Arabidopsis thaliana ARD4, Acireductone dioxygenase 4 [Q8H185]

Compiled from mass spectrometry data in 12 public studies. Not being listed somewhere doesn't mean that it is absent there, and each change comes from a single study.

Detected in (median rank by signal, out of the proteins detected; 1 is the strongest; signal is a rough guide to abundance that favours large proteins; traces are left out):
shoot [#1800 of 5200 (2 studies, 770 to 2800)]
leaf epidermis [#1800 of 3700 (1 study)]
whole plant [#3200 of 8500 (2 studies, 2800 to 3600)]
seedling [#3000 of 5600 (4 studies, 1700 to 3700)]
cell suspension culture [#3100 of 4800 (1 study)]
seed [#4300 of 7800 (1 study)]

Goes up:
gnat7 knockout vs wild type, in rosette leaves of 7-week-old Arabidopsis thaliana Col-0 plants grown in short days: 1.5× (n=4)
nitrogen starvation vs control with nitrogen, in Arabidopsis thaliana Col-0 plants: 1.6× (n=4)
nitrogen starvation vs control with nitrogen, in atg7 knockout, in Arabidopsis thaliana plants: 1.9× (n=4)
nitrogen starvation vs control with nitrogen, in atg8 nine-gene mutant, in Arabidopsis thaliana plants: 1.6× (n=4)